**MENB, 1,4-dihydroxy-2-naphthoyl-CoA synthase, peroxisomal in Arabidopsis thaliana [Q8GYN9]**

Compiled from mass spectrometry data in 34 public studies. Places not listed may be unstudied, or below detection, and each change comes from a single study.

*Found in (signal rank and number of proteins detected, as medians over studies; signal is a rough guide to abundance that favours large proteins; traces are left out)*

- leaf	rank 1400 of 3000 (7 studies, 920 to 2100)
- seedling	rank 2000 of 4800 (12 studies, middle half 1800 to 2500)
- shoot	rank 2200 of 5200 (4 studies, 1100 to 2800)
- rosette	rank 2200 of 3800 (3 studies, 930 to 2800)
- whole plant	rank 2800 of 4600 (5 studies, 1600 to 4000)
- leaf epidermis	rank 2600 of 3700 (1 study)

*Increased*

- 12 h white light vs 0 h (etiolated) [whole seedlings of Arabidopsis thaliana Col-0 grown 3 days in the dark]: 1.9x (n=3)
- 24 h white light vs 0 h (etiolated) [whole seedlings of Arabidopsis thaliana Col-0 grown 3 days in the dark]: 2.8x (n=3)
- 72 h white light vs 0 h (etiolated) [whole seedlings of Arabidopsis thaliana Col-0 grown 3 days in the dark]: 3.2x (n=3)
- 96 h white light vs 0 h (etiolated) [whole seedlings of Arabidopsis thaliana Col-0 grown 3 days in the dark]: 3.2x (n=3)

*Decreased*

- var1-1 mutant vs wild type, under cold stress at 12 °C [whole Arabidopsis thaliana plants]: 5x (n=3)
- carbon starvation vs control with carbon [Arabidopsis thaliana Col-0 plants]: 4.6x (n=4)
- nitrogen starvation vs control with nitrogen [Arabidopsis thaliana Col-0 plants]: 8.3x (n=4)
- nitrogen starvation vs control with nitrogen, in atg5 knockout [Arabidopsis thaliana plants]: 6.1x (n=4)
- nitrogen starvation vs control with nitrogen, in atg7 knockout [Arabidopsis thaliana plants]: 2.2x (n=4); this study has 2 more such comparisons

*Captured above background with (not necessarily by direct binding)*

- GFP-FREE1 pull-down vs GFP alone [anti-GFP pull-downs from Arabidopsis thaliana seedlings]: quantified only in GFP-FREE1 (n=3)
- GFP-AGO1 pull-down vs Col-0 (no GFP) control pull-down, both after 1 h at 37°C [anti-GFP pull-downs from Arabidopsis thaliana seedlings]: 11x (n=4)